## Flunixin

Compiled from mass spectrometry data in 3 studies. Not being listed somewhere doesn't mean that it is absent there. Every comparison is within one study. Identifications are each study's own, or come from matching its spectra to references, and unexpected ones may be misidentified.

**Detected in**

blood serum (Diceros bicornis) | 1 study
river water (microbial community) | 1 study

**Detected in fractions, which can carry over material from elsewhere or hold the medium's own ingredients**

river water, PPL-extractable dissolved organic matter (microbial community) | 1 study